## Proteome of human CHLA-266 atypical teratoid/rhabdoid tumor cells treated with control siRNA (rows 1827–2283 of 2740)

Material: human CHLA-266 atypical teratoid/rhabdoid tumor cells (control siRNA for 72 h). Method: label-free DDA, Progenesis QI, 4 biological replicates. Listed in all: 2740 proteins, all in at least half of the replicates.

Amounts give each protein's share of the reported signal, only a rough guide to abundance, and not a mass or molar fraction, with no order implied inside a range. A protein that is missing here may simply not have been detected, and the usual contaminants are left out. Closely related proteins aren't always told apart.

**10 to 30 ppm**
Alanine--tRNA ligase, mitochondrial (AARS2); Palmitoyl-protein thioesterase ABHD10, mitochondrial (ABHD10); Lysophosphatidylserine lipase ABHD12 (ABHD12); Phosphatidylserine lipase ABHD16A (ABHD16A); Acyl-CoA-binding domain-containing protein 5 (ACBD5); Cytoplasmic aconitate hydratase (ACO1); Long-chain-fatty-acid--CoA ligase 1 (ACSL1); Adenosine kinase (ADK); ADP-dependent glucokinase (ADPGK); Adenylosuccinate lyase (ADSL); AH receptor-interacting protein (AIP); Aldo-keto reductase family 1 member B1 (AKR1B1); Aldehyde dehydrogenase family 16 member A1 (ALDH16A1); Delta-1-pyrroline-5-carboxylate dehydrogenase, mitochondrial (ALDH4A1); AMP deaminase 2 (AMPD2).
Annexin A6 (ANXA6); AP-3 complex subunit delta-1 (AP3D1); MICOS complex subunit MIC26 (APOO); DCC-interacting protein 13-alpha (APPL1); RNA helicase aquarius (AQR); Brefeldin A-inhibited guanine nucleotide-exchange protein 1 (ARFGEF1); E3 ubiquitin-protein ligase ARIH1 (ARIH1); ADP-ribosylation factor-like protein 1 (ARL1); Damage-control phosphatase ARMT1 (ARMT1); Arylsulfatase B (ARSB); Atlastin-2 (ATL2); ATP synthase F(0) complex subunit e, mitochondrial (ATP5ME); V-type proton ATPase subunit H (ATP6V1H); Lipid droplet-regulating VLDL assembly factor AUP1 (AUP1); Galactosylgalactosylxylosylprotein 3-beta-glucuronosyltransferase 3 (B3GAT3).
Large proline-rich protein BAG6 (BAG6); Barrier-to-autointegration factor (BANF1); 2-oxoisovalerate dehydrogenase subunit beta, mitochondrial (BCKDHB); Bcl-2-associated transcription factor 1 (BCLAF1); Ribosome biogenesis protein BMS1 homolog (BMS1); Bromodomain-containing protein 4 (BRD4); TATA-binding protein-associated factor 172 (BTAF1); Calcium-binding and coiled-coil domain-containing protein 2 (CALCOCO2); Caldesmon (CALD1); Cystathionine beta-synthase-like protein (CBSL); Coiled-coil and C2 domain-containing protein 1A (CC2D1A); CD63 antigen (CD63); Translation initiation factor eIF2 assembly protein (CDC123); Cadherin-10 (CDH10); Cyclin-dependent kinase 4 (CDK4).
Cyclin-dependent kinase 5 (CDK5); Cyclin-dependent kinase 9 (CDK9); Chitinase domain-containing protein 1 (CHID1); Charged multivesicular body protein 1b (CHMP1B); Probable cytosolic iron-sulfur protein assembly protein CIAO1 (CIAO1); Anamorsin (CIAPIN1); CDGSH iron-sulfur domain-containing protein 2 (CISD2); Bis(monoacylglycero)phosphate synthase CLN5 (CLN5); Clustered mitochondria protein homolog (CLUH); Carboxymethylenebutenolidase homolog (CMBL); Bifunctional coenzyme A synthase (COASY); Catechol O-methyltransferase (COMT); Coatomer subunit gamma-2 (COPG2); COP9 signalosome complex subunit 6 (COPS6); COP9 signalosome complex subunit 7b (COPS7B).
Ubiquinone biosynthesis monooxygenase COQ6, mitochondrial (COQ6); Coactosin-like protein (COTL1); Casein kinase II subunit beta (CSNK2B); Cleavage stimulation factor subunit 3 (CSTF3); CTP synthase 2 (CTPS2); RNA polymerase-associated protein CTR9 homolog (CTR9); Procathepsin L (CTSL); Pre-mRNA-splicing factor CWC22 homolog (CWC22); NADH-cytochrome b5 reductase 3 (CYB5R3); Dephospho-CoA kinase domain-containing protein (DCAKD); mRNA-decapping enzyme 1A (DCP1A); DCN1-like protein 1 (DCUN1D1); D-dopachrome decarboxylase (DDT); Probable ATP-dependent RNA helicase DDX20 (DDX20); Probable ATP-dependent RNA helicase DDX49 (DDX49).
Density-regulated protein (DENR); Deoxyribose-phosphate aldolase (DERA); Dehydrogenase/reductase SDR family member 7 (DHRS7); Protein diaphanous homolog 1 (DIAPH1); Endoribonuclease Dicer (DICER1); Dynein axonemal assembly factor 5 (DNAAF5); DnaJ homolog subfamily C member 10 (DNAJC10); DnaJ homolog subfamily C member 13 (DNAJC13); DnaJ homolog subfamily C member 2 (DNAJC2); DnaJ homolog subfamily C member 3 (DNAJC3); Dihydropyrimidinase-related protein 5 (DPYSL5); D-aminoacyl-tRNA deacylase 1 (DTD1); Dual specificity protein phosphatase 3 (DUSP3); 3-beta-hydroxysteroid-Delta(8),Delta(7)-isomerase (EBP); Enoyl-CoA hydratase domain-containing protein 3, mitochondrial (ECHDC3).
Enhancer of mRNA-decapping protein 3 (EDC3); EF-hand domain-containing protein D2 (EFHD2); EH domain-containing protein 1 (EHD1); eIF-2-alpha kinase GCN2 (EIF2AK4); Translation initiation factor eIF2B subunit gamma (EIF2B3); Translation initiation factor eIF2B subunit epsilon (EIF2B5); Eukaryotic translation initiation factor 3 subunit E (EIF3E); Eukaryotic translation initiation factor 4E type 2 (EIF4E2); Elongator complex protein 1 (ELP1); Bis(5'-adenosyl)-triphosphatase ENPP4 (ENPP4); Ephrin type-A receptor 3 (EPHA3); EPM2A-interacting protein 1 (EPM2AIP1); Epiplakin (EPPK1); Epidermal growth factor receptor substrate 15-like 1 (EPS15L1); GTPase Era, mitochondrial (ERAL1).
Electron transfer flavoprotein-ubiquinone oxidoreductase, mitochondrial (ETFDH); Exocyst complex component 7 (EXOC7); FAS-associated factor 1 (FAF1); Oxaloacetate tautomerase FAHD2A, mitochondrial (FAHD2A); Fibroblast growth factor 2 (FGF2); Mitochondrial fission 1 protein (FIS1); FAD synthase (FLAD1); Forkhead box protein K1 (FOXK1); Glucose-6-phosphate 1-dehydrogenase (G6PD); Gamma-aminobutyric acid receptor-associated protein-like 2 (GABARAPL2); N-acetylgalactosamine-6-sulfatase (GALNS); N-acetylgalactosaminyltransferase 7 (GALNT7); Glutamyl-tRNA(Gln) amidotransferase subunit B, mitochondrial (GATB); Glutamine amidotransferase-like class 1 domain-containing protein 3B, mitochondrial (GATD3B); Lysosomal acid glucosylceramidase (GBA1).
Grancalcin (GCA); Glutamate--cysteine ligase regulatory subunit (GCLM); DNA replication complex GINS protein SLD5 (GINS4); ARF GTPase-activating protein GIT1 (GIT1); Nucleolar GTP-binding protein 2 (GNL2); General transcription factor IIF subunit 1 (GTF2F1); General transcription factor IIH subunit 1 (GTF2H1); General transcription factor 3C polypeptide 4 (GTF3C4); Guanylate kinase (GUK1); Glycogen [starch] synthase, muscle (GYS1); Histone H1.10 (H1-10); GDH/6PGL endoplasmic bifunctional protein (H6PD); HBS1-like protein (HBS1L); Heme-binding protein 2 (HEBP2); Protein HGH1 homolog (HGH1).
Hepatocyte growth factor-regulated tyrosine kinase substrate (HGS); 3-hydroxyisobutyryl-CoA hydrolase, mitochondrial (HIBCH); Helicase-like transcription factor (HLTF); 3-keto-steroid reductase/17-beta-hydroxysteroid dehydrogenase 7 (HSD17B7); Heat shock 70 kDa protein 13 (HSPA13); 17S U2 SnRNP complex component HTATSF1 (HTATSF1); Protein Red (IK); Integrator complex subunit 3 (INTS3); Isochorismatase domain-containing protein 1 (ISOC1); Integrin alpha-6 (ITGA6); Integral membrane protein 2C (ITM2C); Kinesin-like protein KIF22 (KIF22); Kelch-like protein 14 (KLHL14); Importin subunit alpha-5 (KPNA1); KRR1 small subunit processome component homolog (KRR1).
Endoribonuclease LACTB2 (LACTB2); LIM domain and actin-binding protein 1 (LIMA1); Endoplasmic reticulum junction formation protein lunapark (LNPK); Lysophosphatidylcholine acyltransferase 1 (LPCAT1); Large subunit GTPase 1 homolog (LSG1); U6 snRNA-associated Sm-like protein LSm1 (LSM1); U6 snRNA-associated Sm-like protein LSm8 (LSM8); Protein LTV1 homolog (LTV1); Luc7-like protein 3 (LUC7L3); Methionine adenosyltransferase 2 subunit beta (MAT2B); Mitochondrial antiviral-signaling protein (MAVS); Membrane-bound acylglycerophosphatidylinositol O-acyltransferase MBOAT7 (MBOAT7); Methylcrotonoyl-CoA carboxylase subunit alpha, mitochondrial (MCCC1); Mitofusin-1 (MFN1); Mitochondrial intermediate peptidase (MIPEP).
Protein MIX23 (MIX23); Mortality factor 4-like protein 1 (MORF4L1); Mannose-P-dolichol utilization defect 1 protein (MPDU1); Methylthioribose-1-phosphate isomerase (MRI1); rRNA methyltransferase 3, mitochondrial (MRM3); Large ribosomal subunit protein uL1m (MRPL1); Large ribosomal subunit protein mL41 (MRPL41); Large ribosomal subunit protein mL44 (MRPL44); Large ribosomal subunit protein mL46 (MRPL46); Large ribosomal subunit protein uL29m (MRPL47); Large ribosomal subunit protein mL48 (MRPL48); Large ribosomal subunit protein mL53 (MRPL53); Small ribosomal subunit protein uS2m (MRPS2); Small ribosomal subunit protein bS1m (MRPS28); Large ribosomal subunit protein mL65 (MRPS30).
RNA-binding protein Musashi homolog 1 (MSI1); Methylsterol monooxygenase 1 (MSMO1); Mitochondrial fission regulator 1-like (MTFR1L); Poly(A) RNA polymerase, mitochondrial (MTPAP); Diphosphomevalonate decarboxylase (MVD); Major vault protein (MVP); Myeloid-associated differentiation marker (MYADM); Unconventional myosin-Id (MYO1D); N-alpha-acetyltransferase 10 (NAA10); N-acetyl-D-glucosamine kinase (NAGK); Alpha-N-acetylglucosaminidase (NAGLU); Asparaginyl-tRNA synthetase (NARS2); Condensin complex subunit 1 (NCAPD2); Condensin complex subunit 2 (NCAPH); Neurochondrin (NCDN).
Protein NDRG3 (NDRG3); NADH dehydrogenase [ubiquinone] 1 alpha subcomplex subunit 12 (NDUFA12); NADH dehydrogenase [ubiquinone] 1 alpha subcomplex assembly factor 3 (NDUFAF3); Negative elongation factor C/D (NELFCD); NFU1 iron-sulfur cluster scaffold homolog, mitochondrial (NFU1); Neuroguidin (NGDN); Protein Niban 2 (NIBAN2); Protein NipSnap homolog 1 (NIPSNAP1); Nucleoside diphosphate kinase A (NME1); Nucleoside diphosphate kinase, mitochondrial (NME4); Nucleolar protein 10 (NOL10); Ribosome biogenesis protein NSA2 homolog (NSA2); 28S rRNA (cytosine-C(5))-methyltransferase (NSUN5); 5'-nucleotidase domain-containing protein 1 (NT5DC1); Cytosolic Fe-S cluster assembly factor NUBP2 (NUBP2).
Nucleobindin-1 (NUCB1); Nucleobindin-2 (NUCB2); Nucleoporin Nup37 (NUP37); Nuclear pore complex protein Nup50 (NUP50); 2'-5'-oligoadenylate synthase 3 (OAS3); Olfactomedin-like protein 1 (OLFML1); Prolyl 4-hydroxylase subunit alpha-2 (P4HA2); RNA polymerase II-associated factor 1 homolog (PAF1); Poly(A) polymerase alpha (PAPOLA); Partitioning defective 3 homolog (PARD3); Protein PBDC1 (PBDC1); Pyruvate carboxylase, mitochondrial (PC); PDZ and LIM domain protein 5 (PDLIM5); Retrotransposon-derived protein PEG10 (PEG10); Prefoldin subunit 4 (PFDN4).
Prefoldin subunit 5 (PFDN5); Glycerol-3-phosphate phosphatase (PGP); Peptidase inhibitor 15 (PI15); GPI-anchor transamidase (PIGK); GPI-anchor transamidase component PIGT (PIGT); Peroxisomal sarcosine oxidase (PIPOX); PITH domain-containing protein 1 (PITHD1); Serine/threonine-protein kinase N1 (PKN1); 1-phosphatidylinositol 4,5-bisphosphate phosphodiesterase beta-2 (PLCB2); RNA-binding protein PNO1 (PNO1); Protein O-glucosyltransferase 2 (POGLUT2); DNA-directed RNA polymerases I, II, and III subunit RPABC3 (POLR2H); Ribonucleases P/MRP protein subunit POP1 (POP1); Peptidyl-prolyl cis-trans isomerase C (PPIC); Protein phosphatase 1B (PPM1B).
Protein phosphatase 3 catalytic subunit alpha (PPP3CA); Serine/threonine-protein phosphatase 6 regulatory subunit 3 (PPP6R3); Peptidylprolyl isomerase domain and WD repeat-containing protein 1 (PPWD1); Prolyl endopeptidase-like (PREPL); cAMP-dependent protein kinase catalytic subunit alpha (PRKACA); Interferon-inducible double-stranded RNA-dependent protein kinase activator A (PRKRA); Mitochondrial ribonuclease P catalytic subunit (PRORP); Phosphoribosyl pyrophosphate synthase-associated protein 2 (PRPSAP2); Protein PRRC1 (PRRC1); Peroxiredoxin-like 2A (PRXL2A); Focal adhesion kinase 1 (PTK2); Tyrosine-protein phosphatase non-receptor type 1 (PTPN1); Pseudouridine-5'-phosphatase (PUDP); Transcriptional regulator protein Pur-beta (PURB); Periodic tryptophan protein 1 homolog (PWP1).
PWWP domain-containing protein 2A (PWWP2A); Rab3 GTPase-activating protein non-catalytic subunit (RAB3GAP2); Ras-related protein Rab-4A (RAB4A); Ras-related protein Rab-8A (RAB8A); Rab GTPase-activating protein 1 (RABGAP1); Rac GTPase-activating protein 1 (RACGAP1); Double-strand-break repair protein rad21 homolog (RAD21); Rap1 GTPase-GDP dissociation stimulator 1 (RAP1GDS1); Ribonucleoprotein PTB-binding 1 (RAVER1); RNA-binding protein 10 (RBM10); RNA-binding protein 27 (RBM27); RNA-binding protein 28 (RBM28); RNA-binding protein 42 (RBM42); RNA 3'-terminal phosphate cyclase-like protein (RCL1); Transcription factor p65 (RELA).
RAB11-binding protein RELCH (RELCH); RalBP1-associated Eps domain-containing protein 1 (REPS1); Man(5)GlcNAc(2)-PP-dolichol translocation protein RFT1 (RFT1); 2-iminobutanoate/2-iminopropanoate deaminase (RIDA); Regulator of microtubule dynamics protein 1 (RMDN1); mRNA cap guanine-N(7) methyltransferase (RNMT); Small ribosomal subunit protein uS19 (RPS15); Ras-related protein R-Ras (RRAS); Ribosomal RNA processing protein 1 homolog A (RRP1); Ribosomal RNA-processing protein 8 (RRP8); Stearoyl-CoA desaturase 5 (SCD5); Protein transport protein Sec24A (SEC24A); Selenoprotein F (SELENOF); Septin-11 (SEPTIN11); Septin-8 (SEPTIN8).
Serine incorporator 1 (SERINC1); Splicing factor 1 (SF1); Splicing factor 3B subunit 6 (SF3B6); Endophilin-B1 (SH3GLB1); Shootin-1 (SHTN1); Sigma non-opioid intracellular receptor 1 (SIGMAR1); Monocarboxylate transporter 1 (SLC16A1); Sialin (SLC17A5); Mitochondrial ornithine transporter 1 (SLC25A15); Long-chain fatty acid transport protein 2 (SLC27A2); Long-chain fatty acid transport protein 4 (SLC27A4); Adenosine 3'-phospho 5'-phosphosulfate transporter 1 (SLC35B2); SWI/SNF-related matrix-associated actin-dependent regulator of chromatin subfamily A member 4 (SMARCA4); Small nuclear ribonucleoprotein G (SNRPG); Sorting nexin-27 (SNX27).
Serine/arginine repetitive matrix protein 1 (SRRM1); Serine/threonine-protein kinase 38 (STK38); Receptor for retinol uptake STRA6 (STRA6); Striatin-4 (STRN4); Syntaxin-binding protein 3 (STXBP3); Transcription elongation factor SPT5 (SUPT5H); Symplekin (SYMPK); Synaptogyrin-2 (SYNGR2); Antigen peptide transporter 1 (TAP1); TBC1 domain family member 9B (TBC1D9B); FAST kinase domain-containing protein 4 (TBRG4); Transcription elongation regulator 1 (TCERG1); Trimethylguanosine synthase (TGS1); Protein THEM6 (THEM6); THO complex subunit 1 (THOC1).
THO complex subunit 2 (THOC2); THO complex subunit 3 (THOC3); THO complex subunit 6 (THOC6); tRNA (guanine(6)-N(2))-methyltransferase THUMP3 (THUMPD3); Fructose-2,6-bisphosphatase TIGAR (TIGAR); Mitochondrial import inner membrane translocase subunit Tim21 (TIMM21); Triokinase/FMN cyclase (TKFC); Translation machinery-associated protein 16 (TMA16); Protein disulfide-isomerase TMX3 (TMX3); Toll-interacting protein (TOLLIP); TP53-binding protein 1 (TP53BP1); Pseudouridylate synthase TRUB1 (TRUB1); Tetratricopeptide repeat protein 9C (TTC9C); Tubulin--tyrosine ligase-like protein 12 (TTLL12); Gamma-tubulin complex component 3 (TUBGCP3).
Thioredoxin domain-containing protein 9 (TXNDC9); U2 snRNP-associated SURP motif-containing protein (U2SURP); UDP-N-acetylhexosamine pyrophosphorylase-like protein 1 (UAP1L1); (E3-independent) E2 ubiquitin-conjugating enzyme (UBE2O); Ubiquitin conjugation factor E4 A (UBE4A); Ubiquitin conjugation factor E4 B (UBE4B); Ubiquitin domain-containing protein UBFD1 (UBFD1); Ubiquilin-2 (UBQLN2); Ubiquilin-4 (UBQLN4); E3 ubiquitin-protein ligase UBR4 (UBR4); Ubiquitin carboxyl-terminal hydrolase isozyme L5 (UCHL5); Ufm1-specific protease 2 (UFSP2); Uridine 5'-monophosphate synthase (UMPS); Cytochrome b-c1 complex subunit 9 (UQCR10); Cytochrome b-c1 complex subunit 7 (UQCRB).
Uroporphyrinogen decarboxylase (UROD); Ubiquitin carboxyl-terminal hydrolase 15 (USP15); Ubiquitin carboxyl-terminal hydrolase 48 (USP48); Vitamin K epoxide reductase complex subunit 1-like protein 1 (VKORC1L1); von Willebrand factor A domain-containing protein 8 (VWA8); WASH complex subunit 2C (WASHC2C); WD repeat and FYVE domain-containing protein 1 (WDFY1); WD repeat and HMG-box DNA-binding protein 1 (WDHD1); WD repeat-containing protein 5 (WDR5); WD repeat-containing protein 75 (WDR75); WD repeat-containing protein 82 (WDR82); DNA repair protein complementing XP-C cells (XPC); ATP-dependent zinc metalloprotease YME1L1 (YME1L1); Zinc finger CCCH domain-containing protein 15 (ZC3H15); Zinc finger CCHC domain-containing protein 12 (ZCCHC12).

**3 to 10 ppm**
Multidrug resistance-associated protein 1 (ABCC1); Arf-GAP with coiled-coil, ANK repeat and PH domain-containing protein 2 (ACAP2); Malonate--CoA ligase ACSF3, mitochondrial (ACSF3); Activity-dependent neuroprotector homeobox protein (ADNP); Rho guanine nucleotide exchange factor 16 (ARHGEF16); Renin receptor (ATP6AP2); ATP synthase mitochondrial F1 complex assembly factor 1 (ATPAF1); 2-oxoisovalerate dehydrogenase subunit alpha, mitochondrial (BCKDHA); BRO1 domain-containing protein BROX (BROX); Calcium-binding protein 39 (CAB39); Protein CIP2A (CIP2A); Mitochondrial disaggregase (CLPB); Crooked neck-like protein 1 (CRNKL1).
CTD small phosphatase-like protein 2 (CTDSPL2); DDB1- and CUL4-associated factor 7 (DCAF7); Triacylglycerol hydrolase DDHD2 (DDHD2); Protein DDI1 homolog 2 (DDI2); Diablo IAP-binding mitochondrial protein (DIABLO); DIS3-like exonuclease 2 (DIS3L2); Endothelial differentiation-related factor 1 (EDF1); Histone-lysine N-methyltransferase EHMT2 (EHMT2); Eukaryotic initiation factor 4A-II (EIF4A2); Exocyst complex component 4 (EXOC4); Protein FAM221A (FAM221A); Fatty acyl-CoA reductase 1 (FAR1); Tyrosine-protein kinase Fer (FER).
Acidic fibroblast growth factor intracellular-binding protein (FIBP); Formin-binding protein 1-like (FNBP1L); Glycogen synthase kinase-3 beta (GSK3B); 5'-deoxynucleotidase HDDC2 (HDDC2); Huntingtin-interacting protein 1-related protein (HIP1R); Hydroxymethylglutaryl-CoA lyase, mitochondrial (HMGCL); Heat shock 70 kDa protein 14 (HSPA14); Hsp70-binding protein 1 (HSPBP1); Laminin subunit alpha-5 (LAMA5); La-related protein 4 (LARP4); La-related protein 7 (LARP7); U6 snRNA-associated Sm-like protein LSm6 (LSM6); E3 ubiquitin-protein transferase MAEA (MAEA).
Beta-mannosidase (MANBA); Dual specificity mitogen-activated protein kinase kinase 4 (MAP2K4); Muscleblind-like protein 1 (MBNL1); Alpha-1,3-mannosyl-glycoprotein 2-beta-N-acetylglucosaminyltransferase (MGAT1); Glutathione S-transferase 3, mitochondrial (MGST3); MOB-like protein phocein (MOB4); 3-mercaptopyruvate sulfurtransferase (MPST); SH2/SH3 adapter protein NCK1 (NCK1); Sialidase-1 (NEU1); 60S ribosomal export protein NMD3 (NMD3); 5'(3')-deoxyribonucleotidase, cytosolic type (NT5C); NudC domain-containing protein 1 (NUDCD1); Origin recognition complex subunit 3 (ORC3).
Oxysterol-binding protein-related protein 1 (OSBPL1A); Phosphatidylinositol 4-phosphate 3-kinase C2 domain-containing subunit alpha (PIK3C2A); Phosphatidylinositol 5-phosphate 4-kinase type-2 gamma (PIP4K2C); 1-phosphatidylinositol 4,5-bisphosphate phosphodiesterase beta-3 (PLCB3); Bifunctional polynucleotide phosphatase/kinase (PNKP); Patatin-like phospholipase domain-containing protein 6 (PNPLA6); Pogo transposable element with ZNF domain (POGZ); DNA-directed RNA polymerases I, II, and III subunit RPABC1 (POLR2E); Serine/threonine-protein phosphatase 4 regulatory subunit 3A (PPP4R3A); Ras-related protein Rab-9A (RAB9A); Rab-like protein 6 (RABL6); Ras-related protein Rap-2c (RAP2C); Probable RNA-binding protein 19 (RBM19).
Retinol dehydrogenase 13 (RDH13); Serine/threonine-protein kinase RIO2 (RIOK2); Remodeling and spacing factor 1 (RSF1); Scinderin (SCIN); Protein sel-1 homolog 3 (SEL1L3); Plasminogen activator inhibitor 1 (SERPINE1); Endophilin-B2 (SH3GLB2); NAD-dependent protein deacetylase sirtuin-3, mitochondrial (SIRT3); Proton-coupled zinc antiporter SLC30A1 (SLC30A1); SLC35A4 upstream open reading frame protein (SLC35A4); Zinc transporter SLC39A7 (SLC39A7); STE20-like serine/threonine-protein kinase (SLK); Sphingomyelin phosphodiesterase 4 (SMPD4).
Sorting nexin-17 (SNX17); RNA polymerase II subunit A C-terminal domain phosphatase SSU72 (SSU72); Cohesin subunit SA-1 (STAG1); Syntaxin-binding protein 2 (STXBP2); SURP and G-patch domain-containing protein 2 (SUGP2); Switch-associated protein 70 (SWAP70); Protein TANC1 (TANC1); Tubulin-specific chaperone C (TBCC); Ribosome quality control complex subunit TCF25 (TCF25); Mitochondrial import inner membrane translocase subunit Tim17-B (TIMM17B); Trafficking protein particle complex subunit 1 (TRAPPC1); Tripartite motif-containing protein 26 (TRIM26); tRNA (guanine(26)-N(2))-dimethyltransferase (TRMT1).
Uveal autoantigen with coiled-coil domains and ankyrin repeats (UACA); Something about silencing protein 10 (UTP3); Vesicle-associated membrane protein 8 (VAMP8); Protein virilizer homolog (VIRMA); Protein wntless homolog (WLS); DNA repair protein XRCC1 (XRCC1).